Proteome of Saccharomyces cerevisiae BY4741 whole-cell lysate grown in YPD, prepared by FASP with high-pH reversed-phase peptide fractionation (rows 1–266 of 2134)

Baker's yeast (strain BY4741) was grown in glucose-rich YPD medium and harvested before stationary phase. The whole-cell lysate was digested on a filter (filter-aided sample preparation), and the peptides were split into fractions by high-pH reversed-phase chromatography before LC-MS/MS on an Orbitrap instrument. The study was designed to compare how deeply different fractionation strategies cover the yeast proteome, so abundance here is estimated from counts of identified spectra or peptides rather than from precise intensities.

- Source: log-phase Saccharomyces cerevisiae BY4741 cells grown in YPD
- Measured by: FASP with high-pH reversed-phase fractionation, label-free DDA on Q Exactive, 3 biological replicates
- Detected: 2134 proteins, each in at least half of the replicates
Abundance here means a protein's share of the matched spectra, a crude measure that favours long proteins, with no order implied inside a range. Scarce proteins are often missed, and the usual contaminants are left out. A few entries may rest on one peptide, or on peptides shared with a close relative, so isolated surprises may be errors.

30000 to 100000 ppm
{"symbol": "ENO2", "accession": "P00925", "protein": "Enolase 2"}
{"symbol": "TDH3", "accession": "P00359", "protein": "Glyceraldehyde-3-phosphate dehydrogenase 3"}

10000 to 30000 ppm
{"gene_name": "ADH1", "protein_id": "P00330", "protein_name": "Alcohol dehydrogenase 1"}
{"gene_name": "ENO1", "protein_id": "P00924", "protein_name": "Enolase 1"}
{"gene_name": "FBA1", "protein_id": "P14540", "protein_name": "Fructose-bisphosphate aldolase"}
{"gene_name": "PDC1", "protein_id": "P06169", "protein_name": "Pyruvate decarboxylase isozyme 1"}
{"gene_name": "PGK1", "protein_id": "P00560", "protein_name": "Phosphoglycerate kinase"}
{"gene_name": "SSA1", "protein_id": "P10591", "protein_name": "Heat shock protein SSA1"}
{"gene_name": "SSA2", "protein_id": "P10592", "protein_name": "Heat shock protein SSA2"}
{"gene_name": "TDH1", "protein_id": "P00360", "protein_name": "Glyceraldehyde-3-phosphate dehydrogenase 1"}
{"gene_name": "TDH2", "protein_id": "P00358", "protein_name": "Glyceraldehyde-3-phosphate dehydrogenase 2"}
{"gene_name": "TEF1", "protein_id": "P02994", "protein_name": "Elongation factor 1-alpha"}
{"gene_name": "TPI1", "protein_id": "P00942", "protein_name": "Triosephosphate isomerase"}

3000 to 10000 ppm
{"gene": "ACT1", "accession": "P60010", "name": "Actin"}
{"gene": "ADH2", "accession": "P00331", "name": "Alcohol dehydrogenase 2"}
{"gene": "AHP1", "accession": "P38013", "name": "Peroxiredoxin AHP1"}
{"gene": "ASC1", "accession": "P38011", "name": "Small ribosomal subunit protein RACK1"}
{"gene": "ATP2", "accession": "P00830", "name": "ATP synthase subunit beta, mitochondrial"}
{"gene": "CPR1", "accession": "P14832", "name": "Peptidyl-prolyl cis-trans isomerase"}
{"gene": "EFT1", "accession": "P32324", "name": "Elongation factor 2"}
{"gene": "GND1", "accession": "P38720", "name": "6-phosphogluconate dehydrogenase, decarboxylating 1"}
{"gene": "GPM1", "accession": "P00950", "name": "Phosphoglycerate mutase 1"}
{"gene": "HSC82", "accession": "P15108", "name": "ATP-dependent molecular chaperone HSC82"}
{"gene": "HSP104", "accession": "P31539", "name": "Heat shock protein 104"}
{"gene": "HSP26", "accession": "P15992", "name": "Heat shock protein 26"}
{"gene": "HSP60", "accession": "P19882", "name": "Heat shock protein 60, mitochondrial"}
{"gene": "HSP82", "accession": "P02829", "name": "ATP-dependent molecular chaperone HSP82"}
{"gene": "HXK1", "accession": "P04806", "name": "Hexokinase-1"}
{"gene": "HXK2", "accession": "P04807", "name": "Hexokinase-2"}
{"gene": "IPP1", "accession": "P00817", "name": "Inorganic pyrophosphatase"}
{"gene": "PDC5", "accession": "P16467", "name": "Pyruvate decarboxylase isozyme 2"}
{"gene": "PDC6", "accession": "P26263", "name": "Pyruvate decarboxylase isozyme 3"}
{"gene": "PGI1", "accession": "P12709", "name": "Glucose-6-phosphate isomerase"}
{"gene": "PIL1", "accession": "P53252", "name": "Sphingolipid long chain base-responsive protein PIL1"}
{"gene": "POR1", "accession": "P04840", "name": "Non-selective voltage-gated ion channel 1"}
{"gene": "RPS0A", "accession": "P32905", "name": "Small ribosomal subunit protein uS2A"}
{"gene": "RPS0B", "accession": "P46654", "name": "Small ribosomal subunit protein uS2B"}
{"gene": "RPS5", "accession": "P26783", "name": "Small ribosomal subunit protein uS7"}
{"gene": "SSA3", "accession": "P09435", "name": "Heat shock protein SSA3"}
{"gene": "SSA4", "accession": "P22202", "name": "Heat shock protein SSA4"}
{"gene": "SSB1", "accession": "P11484", "name": "Ribosome-associated molecular chaperone SSB1"}
{"gene": "SSB2", "accession": "P40150", "name": "Ribosome-associated molecular chaperone SSB2"}
{"gene": "SSC1", "accession": "P0CS90", "name": "Import motor subunit, mitochondrial"}
{"gene": "SSE1", "accession": "P32589", "name": "Heat shock protein homolog SSE1"}
{"gene": "TSA1", "accession": "P34760", "name": "Peroxiredoxin TSA1"}
{"gene": "VMA1", "accession": "P17255", "name": "V-type proton ATPase catalytic subunit A"}
{"gene": "VMA2", "accession": "P16140", "name": "V-type proton ATPase subunit B"}
{"gene": "YEF3", "accession": "P16521", "name": "Elongation factor 3A"}
{"gene": "YNL134C", "accession": "P53912", "name": "Uncharacterized protein YNL134C"}

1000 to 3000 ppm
{"gene_name": "ABP1", "accession": "P15891", "name": "Actin-binding protein"}
{"gene_name": "ACH1", "accession": "P32316", "name": "Acetyl-CoA hydrolase"}
{"gene_name": "ACO1", "accession": "P19414", "name": "Aconitate hydratase, mitochondrial"}
{"gene_name": "ADE13", "accession": "Q05911", "name": "Adenylosuccinate lyase"}
{"gene_name": "ADE17", "accession": "P38009", "name": "Bifunctional purine biosynthesis protein ADE17"}
{"gene_name": "ADE3", "accession": "P07245", "name": "C-1-tetrahydrofolate synthase, cytoplasmic"}
{"gene_name": "ADH5", "accession": "P38113", "name": "Alcohol dehydrogenase 5"}
{"gene_name": "ADK1", "accession": "P07170", "name": "Adenylate kinase"}
{"gene_name": "ADO1", "accession": "P47143", "name": "Adenosine kinase"}
{"gene_name": "ALA1", "accession": "P40825", "name": "Alanine--tRNA ligase, mitochondrial"}
{"gene_name": "ALD4", "accession": "P46367", "name": "Potassium-activated aldehyde dehydrogenase, mitochondrial"}
{"gene_name": "ALD6", "accession": "P54115", "name": "Magnesium-activated aldehyde dehydrogenase, cytosolic"}
{"gene_name": "ARA1", "accession": "P38115", "name": "D-arabinose dehydrogenase [NAD(P)+] heavy chain"}
{"gene_name": "ARO8", "accession": "P53090", "name": "Aromatic/aminoadipate aminotransferase 1"}
{"gene_name": "ASN2", "accession": "P49090", "name": "Asparagine synthetase [glutamine-hydrolyzing] 2"}
{"gene_name": "ATP1", "accession": "P07251", "name": "ATP synthase subunit alpha, mitochondrial"}
{"gene_name": "BFR1", "accession": "P38934", "name": "Nuclear segregation protein BFR1"}
{"gene_name": "BMH1", "accession": "P29311", "name": "Protein BMH1"}
{"gene_name": "BMH2", "accession": "P34730", "name": "Protein BMH2"}
{"gene_name": "CDC19", "accession": "P00549", "name": "Pyruvate kinase 1"}
{"gene_name": "CDC48", "accession": "P25694", "name": "Cell division control protein 48"}
{"gene_name": "CIT1", "accession": "P00890", "name": "Citrate synthase, mitochondrial"}
{"gene_name": "COF1", "accession": "Q03048", "name": "Cofilin"}
{"gene_name": "COR1", "accession": "P07256", "name": "Cytochrome b-c1 complex subunit 1, mitochondrial"}
{"gene_name": "CPR6", "accession": "P53691", "name": "Peptidyl-prolyl cis-trans isomerase CPR6"}
{"gene_name": "CYS3", "accession": "P31373", "name": "Cystathionine gamma-lyase"}
{"gene_name": "CYS4", "accession": "P32582", "name": "Cystathionine beta-synthase"}
{"gene_name": "DED1", "accession": "P06634", "name": "ATP-dependent RNA helicase DED1"}
{"gene_name": "DUG1", "accession": "P43616", "name": "Cys-Gly metallodipeptidase DUG1"}
{"gene_name": "ECM10", "accession": "P39987", "name": "Heat shock protein SSC3, mitochondrial"}
{"gene_name": "EGD2", "accession": "P38879", "name": "Nascent polypeptide-associated complex subunit alpha"}
{"gene_name": "FRS1", "accession": "P15624", "name": "Phenylalanine--tRNA ligase beta subunit"}
{"gene_name": "GDH1", "accession": "P07262", "name": "NADP-specific glutamate dehydrogenase 1"}
{"gene_name": "GLK1", "accession": "P17709", "name": "Glucokinase-1"}
{"gene_name": "GND2", "accession": "P53319", "name": "6-phosphogluconate dehydrogenase, decarboxylating 2"}
{"gene_name": "GPD1", "accession": "Q00055", "name": "Glycerol-3-phosphate dehydrogenase [NAD(+)] 1"}
{"gene_name": "GPP1", "accession": "P41277", "name": "Glycerol-1-phosphate phosphohydrolase 1"}
{"gene_name": "GRS1", "accession": "P38088", "name": "Glycine--tRNA ligase 1, mitochondrial"}
{"gene_name": "GUA1", "accession": "P38625", "name": "GMP synthase [glutamine-hydrolyzing]"}
{"gene_name": "GUS1", "accession": "P46655", "name": "Glutamate--tRNA ligase, cytoplasmic"}
{"gene_name": "HOM6", "accession": "P31116", "name": "Homoserine dehydrogenase"}
{"gene_name": "HSP78", "accession": "P33416", "name": "Heat shock protein 78, mitochondrial"}
{"gene_name": "HTB1", "accession": "P02293", "name": "Histone H2B.1"}
{"gene_name": "HTB2", "accession": "P02294", "name": "Histone H2B.2"}
{"gene_name": "HYP2", "accession": "P23301", "name": "Eukaryotic translation initiation factor 5A-1"}
{"gene_name": "IDP1", "accession": "P21954", "name": "Isocitrate dehydrogenase [NADP], mitochondrial"}
{"gene_name": "ILS1", "accession": "P09436", "name": "Isoleucine--tRNA ligase, cytoplasmic"}
{"gene_name": "ILV5", "accession": "P06168", "name": "Ketol-acid reductoisomerase, mitochondrial"}
{"gene_name": "IMD3", "accession": "P50095", "name": "Inosine-5'-monophosphate dehydrogenase 3"}
{"gene_name": "IMD4", "accession": "P50094", "name": "Inosine-5'-monophosphate dehydrogenase 4"}
{"gene_name": "KAP123", "accession": "P40069", "name": "Importin subunit beta-4"}
{"gene_name": "KAR2", "accession": "P16474", "name": "Endoplasmic reticulum chaperone BiP"}
{"gene_name": "KRS1", "accession": "P15180", "name": "Lysine--tRNA ligase, cytoplasmic"}
{"gene_name": "LAT1", "accession": "P12695", "name": "Dihydrolipoyllysine-residue acetyltransferase component of pyruvate dehydrogenase complex, mitochondrial"}
{"gene_name": "LPD1", "accession": "P09624", "name": "Dihydrolipoyl dehydrogenase, mitochondrial"}
{"gene_name": "LSP1", "accession": "Q12230", "name": "Sphingolipid long chain base-responsive protein LSP1"}
{"gene_name": "MDH1", "accession": "P17505", "name": "Malate dehydrogenase, mitochondrial"}
{"gene_name": "MET6", "accession": "P05694", "name": "5-methyltetrahydropteroyltriglutamate--homocysteine methyltransferase"}
{"gene_name": "OLA1", "accession": "P38219", "name": "Obg-like ATPase 1"}
{"gene_name": "OYE2", "accession": "Q03558", "name": "NADPH dehydrogenase 2"}
{"gene_name": "PAB1", "accession": "P04147", "name": "Polyadenylate-binding protein, cytoplasmic and nuclear"}
{"gene_name": "PDA1", "accession": "P16387", "name": "Pyruvate dehydrogenase E1 component subunit alpha, mitochondrial"}
{"gene_name": "PDI1", "accession": "P17967", "name": "Protein disulfide-isomerase"}
{"gene_name": "PEP4", "accession": "P07267", "name": "Saccharopepsin"}
{"gene_name": "PFK1", "accession": "P16861", "name": "ATP-dependent 6-phosphofructokinase subunit alpha"}
{"gene_name": "PGM2", "accession": "P37012", "name": "Phosphoglucomutase 2"}
{"gene_name": "PSA1", "accession": "P41940", "name": "Mannose-1-phosphate guanyltransferase"}
{"gene_name": "QCR2", "accession": "P07257", "name": "Cytochrome b-c1 complex subunit 2, mitochondrial"}
{"gene_name": "RIB4", "accession": "P50861", "name": "6,7-dimethyl-8-ribityllumazine synthase"}
{"gene_name": "RNR4", "accession": "P49723", "name": "Ribonucleoside-diphosphate reductase small chain 2"}
{"gene_name": "RPL10", "accession": "P41805", "name": "Large ribosomal subunit protein uL16"}
{"gene_name": "RPL4A", "accession": "P10664", "name": "Large ribosomal subunit protein uL4A"}
{"gene_name": "RPL4B", "accession": "P49626", "name": "Large ribosomal subunit protein uL4B"}
{"gene_name": "RPL5", "accession": "P26321", "name": "Large ribosomal subunit protein uL18"}
{"gene_name": "RPL8A", "accession": "P17076", "name": "Large ribosomal subunit protein eL8A"}
{"gene_name": "RPL8B", "accession": "P29453", "name": "Large ribosomal subunit protein eL8B"}
{"gene_name": "RPP0", "accession": "P05317", "name": "Large ribosomal subunit protein uL10"}
{"gene_name": "RPS12", "accession": "P48589", "name": "Small ribosomal subunit protein eS12"}
{"gene_name": "RPS15", "accession": "Q01855", "name": "Small ribosomal subunit protein uS19"}
{"gene_name": "RPS19A", "accession": "P07280", "name": "Small ribosomal subunit protein eS19A"}
{"gene_name": "RPS19B", "accession": "P07281", "name": "Small ribosomal subunit protein eS19B"}
{"gene_name": "RPS1A", "accession": "P33442", "name": "Small ribosomal subunit protein eS1A"}
{"gene_name": "RPS1B", "accession": "P23248", "name": "Small ribosomal subunit protein eS1B"}
{"gene_name": "RPS21B", "accession": "Q3E754", "name": "Small ribosomal subunit protein eS21B"}
{"gene_name": "RPS22B", "accession": "Q3E7Y3", "name": "Small ribosomal subunit protein uS8B"}
{"gene_name": "RPS28A", "accession": "Q3E7X9", "name": "Small ribosomal subunit protein eS28A"}
{"gene_name": "RPS3", "accession": "P05750", "name": "Small ribosomal subunit protein uS3"}
{"gene_name": "RPS7A", "accession": "P26786", "name": "Small ribosomal subunit protein eS7A"}
{"gene_name": "SAM1", "accession": "P10659", "name": "S-adenosylmethionine synthase 1"}
{"gene_name": "SBP1", "accession": "P10080", "name": "Single-stranded nucleic acid-binding protein"}
{"gene_name": "SCP160", "accession": "P06105", "name": "Protein SCP160"}
{"gene_name": "SEC53", "accession": "P07283", "name": "Phosphomannomutase"}
{"gene_name": "SES1", "accession": "P07284", "name": "Serine--tRNA ligase, cytoplasmic"}
{"gene_name": "SHM2", "accession": "P37291", "name": "Serine hydroxymethyltransferase, cytosolic"}
{"gene_name": "SIS1", "accession": "P25294", "name": "Protein SIS1"}
{"gene_name": "SSZ1", "accession": "P38788", "name": "Ribosome-associated complex subunit SSZ1"}
{"gene_name": "STI1", "accession": "P15705", "name": "Heat shock protein STI1"}
{"gene_name": "STM1", "accession": "P39015", "name": "Suppressor protein STM1"}
{"gene_name": "SUB2", "accession": "Q07478", "name": "ATP-dependent RNA helicase SUB2"}
{"gene_name": "TAL1", "accession": "P15019", "name": "Transaldolase"}
{"gene_name": "THR4", "accession": "P16120", "name": "Threonine synthase"}
{"gene_name": "TIF1", "accession": "P10081", "name": "ATP-dependent RNA helicase eIF4A"}
{"gene_name": "TKL1", "accession": "P23254", "name": "Transketolase 1"}
{"gene_name": "TPS1", "accession": "Q00764", "name": "Alpha,alpha-trehalose-phosphate synthase [UDP-forming] 56 kDa subunit"}
{"gene_name": "TRR1", "accession": "P29509", "name": "Thioredoxin reductase 1"}
{"gene_name": "TY1A-DR4", "accession": "O74302", "name": "Transposon Ty1-DR4 Gag polyprotein"}
{"gene_name": "TY1A-PL", "accession": "P0CX73", "name": "Transposon Ty1-PL Gag polyprotein"}
{"gene_name": "TY1A-PR2", "accession": "P0CX60", "name": "Transposon Ty1-PR2 Gag polyprotein"}
{"gene_name": "TY1B-GR3", "accession": "Q12316", "name": "Transposon Ty1-GR3 Gag-Pol polyprotein"}
{"gene_name": "TY1B-JR2", "accession": "P47100", "name": "Transposon Ty1-JR2 Gag-Pol polyprotein"}
{"gene_name": "TY1B-OL", "accession": "Q12273", "name": "Transposon Ty1-OL Gag-Pol polyprotein"}
{"gene_name": "TY1B-PL", "accession": "Q12414", "name": "Transposon Ty1-PL Gag-Pol polyprotein"}
{"gene_name": "UGP1", "accession": "P32861", "name": "UTP--glucose-1-phosphate uridylyltransferase"}
{"gene_name": "URA1", "accession": "P28272", "name": "Dihydroorotate dehydrogenase (fumarate)"}
{"gene_name": "VMA13", "accession": "P41807", "name": "V-type proton ATPase subunit H"}
{"gene_name": "WTM1", "accession": "Q12363", "name": "Transcriptional modulator WTM1"}
{"gene_name": "YBR181C", "accession": "YBR181C", "name": "RPS6B, Protein component of the small (40S) ribosomal subunit"}
{"gene_name": "YDL124W", "accession": "Q07551", "name": "NADPH-dependent alpha-keto amide reductase"}
{"gene_name": "YDR341C", "accession": "Q05506", "name": "Arginine--tRNA ligase, cytoplasmic"}
{"gene_name": "YDR418W", "accession": "YDR418W", "name": "RPL12B, Ribosomal 60S subunit protein L12B"}
{"gene_name": "YFR031C-A", "accession": "YFR031C-A", "name": "RPL2A, Ribosomal 60S subunit protein L2A"}
{"gene_name": "YJR145C", "accession": "YJR145C", "name": "RPS4A, Protein component of the small (40S) ribosomal subunit"}
{"gene_name": "YML026C", "accession": "YML026C", "name": "RPS18B, Protein component of the small (40S) ribosomal subunit"}
{"gene_name": "YMR226C", "accession": "Q05016", "name": "NADP-dependent 3-hydroxy acid dehydrogenase"}
{"gene_name": "ZUO1", "accession": "P32527", "name": "Zuotin"}

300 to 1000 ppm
{"symbol": "AAT2", "accession": "P23542", "protein_name": "Aspartate aminotransferase, cytoplasmic"}
{"symbol": "ADE1", "accession": "P27616", "protein_name": "Phosphoribosylaminoimidazole-succinocarboxamide synthase"}
{"symbol": "ADE12", "accession": "P80210", "protein_name": "Adenylosuccinate synthetase"}
{"symbol": "ADE57", "accession": "P07244", "protein_name": "Bifunctional purine biosynthetic protein ADE5,7"}
{"symbol": "ADE6", "accession": "P38972", "protein_name": "Phosphoribosylformylglycinamidine synthase"}
{"symbol": "ADH3", "accession": "P07246", "protein_name": "Alcohol dehydrogenase 3, mitochondrial"}
{"symbol": "ADH6", "accession": "Q04894", "protein_name": "NADP-dependent alcohol dehydrogenase 6"}
{"symbol": "APE1", "accession": "P14904", "protein_name": "Vacuolar aminopeptidase 1"}
{"symbol": "APE3", "accession": "P37302", "protein_name": "Aminopeptidase Y"}
{"symbol": "ARC1", "accession": "P46672", "protein_name": "tRNA-aminoacylation cofactor ARC1"}
{"symbol": "ASN1", "accession": "P49089", "protein_name": "Asparagine synthetase [glutamine-hydrolyzing] 1"}
{"symbol": "ATP3", "accession": "P38077", "protein_name": "ATP synthase subunit gamma, mitochondrial"}
{"symbol": "CAM1", "accession": "P29547", "protein_name": "Elongation factor 1-gamma 1"}
{"symbol": "CCP1", "accession": "P00431", "protein_name": "Cytochrome c peroxidase, mitochondrial"}
{"symbol": "CCT2", "accession": "P39076", "protein_name": "T-complex protein 1 subunit beta"}
{"symbol": "CCT3", "accession": "P39077", "protein_name": "T-complex protein 1 subunit gamma"}
{"symbol": "CPR5", "accession": "P35176", "protein_name": "Peptidyl-prolyl cis-trans isomerase D"}
{"symbol": "CPS1", "accession": "P27614", "protein_name": "Carboxypeptidase S"}
{"symbol": "DAK1", "accession": "P54838", "protein_name": "Dihydroxyacetone kinase 1"}
{"symbol": "DLD3", "accession": "P39976", "protein_name": "D-2-hydroxyglutarate--pyruvate transhydrogenase DLD3"}
{"symbol": "DYS1", "accession": "P38791", "protein_name": "Deoxyhypusine synthase"}
{"symbol": "EDE1", "accession": "P34216", "protein_name": "EH domain-containing and endocytosis protein 1"}
{"symbol": "EMI2", "accession": "Q04409", "protein_name": "Putative glucokinase-2"}
{"symbol": "ERG10", "accession": "P41338", "protein_name": "Acetyl-CoA acetyltransferase"}
{"symbol": "ERG13", "accession": "P54839", "protein_name": "Hydroxymethylglutaryl-CoA synthase"}
{"symbol": "ERG20", "accession": "P08524", "protein_name": "Farnesyl pyrophosphate synthase"}
{"symbol": "ERG6", "accession": "P25087", "protein_name": "Sterol 24-C-methyltransferase ERG6"}
{"symbol": "FRS2", "accession": "P15625", "protein_name": "Phenylalanine--tRNA ligase alpha subunit"}
{"symbol": "GAS1", "accession": "P22146", "protein_name": "1,3-beta-glucanosyltransferase GAS1"}
{"symbol": "GLC7", "accession": "P32598", "protein_name": "Serine/threonine-protein phosphatase PP1-2"}
{"symbol": "GLN1", "accession": "P32288", "protein_name": "Glutamine synthetase"}
{"symbol": "GPP2", "accession": "P40106", "protein_name": "Glycerol-1-phosphate phosphohydrolase 2"}
{"symbol": "GRE3", "accession": "P38715", "protein_name": "NADPH-dependent aldose reductase GRE3"}
{"symbol": "GVP36", "accession": "P40531", "protein_name": "Protein GVP36"}
{"symbol": "HEM15", "accession": "P16622", "protein_name": "Ferrochelatase, mitochondrial"}
{"symbol": "HSP31", "accession": "Q04432", "protein_name": "Glutathione-independent glyoxalase HSP31"}
{"symbol": "HTS1", "accession": "P07263", "protein_name": "Histidine--tRNA ligase, mitochondrial"}
{"symbol": "IDH1", "accession": "P28834", "protein_name": "Isocitrate dehydrogenase [NAD] subunit 1, mitochondrial"}
{"symbol": "IDH2", "accession": "P28241", "protein_name": "Isocitrate dehydrogenase [NAD] subunit 2, mitochondrial"}
{"symbol": "ILV3", "accession": "P39522", "protein_name": "Dihydroxy-acid dehydratase, mitochondrial"}
{"symbol": "ILV6", "accession": "P25605", "protein_name": "Acetolactate synthase small subunit, mitochondrial"}
{"symbol": "IMD2", "accession": "P38697", "protein_name": "Inosine-5'-monophosphate dehydrogenase 2"}
{"symbol": "KAP95", "accession": "Q06142", "protein_name": "Importin subunit beta-1"}
{"symbol": "LSC1", "accession": "P53598", "protein_name": "Succinate--CoA ligase [ADP-forming] subunit alpha, mitochondrial"}
{"symbol": "MBF1", "accession": "O14467", "protein_name": "Multiprotein-bridging factor 1"}
{"symbol": "MIR1", "accession": "P23641", "protein_name": "Mitochondrial phosphate carrier protein"}
{"symbol": "MMF1", "accession": "P40185", "protein_name": "Protein MMF1, mitochondrial"}
{"symbol": "NAP1", "accession": "P25293", "protein_name": "Nucleosome assembly protein"}
{"symbol": "NCP1", "accession": "P16603", "protein_name": "NADPH--cytochrome P450 reductase"}
{"symbol": "NPL3", "accession": "Q01560", "protein_name": "Serine/arginine (SR)-type shuttling mRNA binding protein NPL3"}
{"symbol": "PDB1", "accession": "P32473", "protein_name": "Pyruvate dehydrogenase E1 component subunit beta, mitochondrial"}
{"symbol": "PET9", "accession": "P18239", "protein_name": "ADP,ATP carrier protein 2"}
{"symbol": "PMI40", "accession": "P29952", "protein_name": "Mannose-6-phosphate isomerase"}
{"symbol": "PNC1", "accession": "P53184", "protein_name": "Nicotinamidase"}
{"symbol": "PST2", "accession": "Q12335", "protein_name": "Protoplast secreted protein 2"}
{"symbol": "RNA1", "accession": "P11745", "protein_name": "Ran GTPase-activating protein 1"}
{"symbol": "RNR2", "accession": "P09938", "protein_name": "Ribonucleoside-diphosphate reductase small chain 1"}
{"symbol": "RPL17A", "accession": "P05740", "protein_name": "Large ribosomal subunit protein uL22A"}
{"symbol": "RPL17B", "accession": "P46990", "protein_name": "Large ribosomal subunit protein uL22B"}
{"symbol": "RPL36B", "accession": "O14455", "protein_name": "Large ribosomal subunit protein eL36B"}
{"symbol": "RPN1", "accession": "P38764", "protein_name": "26S proteasome regulatory subunit RPN1"}
{"symbol": "RPS21A", "accession": "P0C0V8", "protein_name": "Small ribosomal subunit protein eS21A"}
{"symbol": "RPS31", "accession": "P05759", "protein_name": "Ubiquitin-ribosomal protein eS31 fusion protein"}
{"symbol": "RPT5", "accession": "P33297", "protein_name": "26S proteasome regulatory subunit 6A"}
{"symbol": "SAC6", "accession": "P32599", "protein_name": "Fimbrin"}
{"symbol": "SAR1", "accession": "P20606", "protein_name": "Small COPII coat GTPase SAR1"}
{"symbol": "SER1", "accession": "P33330", "protein_name": "Phosphoserine aminotransferase"}
{"symbol": "SGT2", "accession": "Q12118", "protein_name": "Small glutamine-rich tetratricopeptide repeat-containing protein 2"}
{"symbol": "SHM1", "accession": "P37292", "protein_name": "Serine hydroxymethyltransferase, mitochondrial"}
{"symbol": "SOD1", "accession": "P00445", "protein_name": "Superoxide dismutase [Cu-Zn]"}
{"symbol": "SPE3", "accession": "Q12074", "protein_name": "Spermidine synthase SPE3"}
{"symbol": "SSE2", "accession": "P32590", "protein_name": "Heat shock protein homolog SSE2"}
{"symbol": "TIF3", "accession": "P34167", "protein_name": "Eukaryotic translation initiation factor 4B"}
{"symbol": "TIF35", "accession": "Q04067", "protein_name": "Eukaryotic translation initiation factor 3 subunit G"}
{"symbol": "TOM70", "accession": "P07213", "protein_name": "Mitochondrial import receptor subunit TOM70"}
{"symbol": "TRP2", "accession": "P00899", "protein_name": "Anthranilate synthase component 1"}
{"symbol": "TUB1", "accession": "P09733", "protein_name": "Tubulin alpha-1 chain"}
{"symbol": "TUB2", "accession": "P02557", "protein_name": "Tubulin beta chain"}
{"symbol": "TY1B-NL1", "accession": "Q12112", "protein_name": "Transposon Ty1-NL1 Gag-Pol polyprotein"}
{"symbol": "TYS1", "accession": "P36421", "protein_name": "Tyrosine--tRNA ligase, cytoplasmic"}
{"symbol": "UBI4", "accession": "P0CG63", "protein_name": "Polyubiquitin"}
{"symbol": "VMA4", "accession": "P22203", "protein_name": "V-type proton ATPase subunit E"}
{"symbol": "VMA5", "accession": "P31412", "protein_name": "V-type proton ATPase subunit C"}
{"symbol": "VPS1", "accession": "P21576", "protein_name": "Vacuolar protein sorting-associated protein 1"}
{"symbol": "YBL087C", "accession": "YBL087C", "protein_name": "RPL23A, Ribosomal 60S subunit protein L23A"}
{"symbol": "YDJ1", "accession": "P25491", "protein_name": "Mitochondrial protein import protein MAS5"}
{"symbol": "YDL136W", "accession": "YDL136W", "protein_name": "RPL35B, Ribosomal 60S subunit protein L35B"}
{"symbol": "YGL135W", "accession": "YGL135W", "protein_name": "RPL1B, Ribosomal 60S subunit protein L1B"}
{"symbol": "YHB1", "accession": "P39676", "protein_name": "Flavohemoprotein"}
{"symbol": "YIL069C", "accession": "YIL069C", "protein_name": "RPS24B, Protein component of the small (40S) ribosomal subunit"}
{"symbol": "YKR094C", "accession": "YKR094C", "protein_name": "RPL40B, Ubiquitin-ribosomal 60S subunit protein L40B fusion protein"}
{"symbol": "YNK1", "accession": "P36010", "protein_name": "Nucleoside diphosphate kinase"}

Glycolytic and fermentative enzymes lead the list (enolases, glyceraldehyde-3-phosphate dehydrogenases, phosphoglycerate kinase, aldolase, ADH1 and pyruvate decarboxylase), as expected for yeast fermenting glucose, followed by HSP70 and HSP90 chaperones, translation elongation factors and peroxiredoxins. The glucose-repressed ADH2 and stress-induced chaperones such as HSP26 and HSP104 also rank fairly high. This may reflect some glucose depletion before harvest, though the cells were described as log-phase, and ADH2 shares most of its peptides with ADH1. Values are each protein's share of all identified spectra, not absolute amounts, and count-based values are coarse, so the ordering among lower-ranked proteins is only approximate.